== TG 4:0_16:0_18:1 ==

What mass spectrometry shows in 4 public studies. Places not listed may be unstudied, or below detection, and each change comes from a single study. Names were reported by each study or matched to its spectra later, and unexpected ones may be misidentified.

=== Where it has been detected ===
  blood plasma (Homo sapiens)	1 study
  white adipose tissue (Homo sapiens)	1 study
  heart (Rattus norvegicus)	1 study
  kidney (Rattus norvegicus)	1 study
  lung (Rattus norvegicus)	1 study
  liver (Rattus norvegicus)	1 study

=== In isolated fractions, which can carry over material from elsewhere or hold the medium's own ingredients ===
  skeletal muscle, mitochondria (Mus musculus)	1 study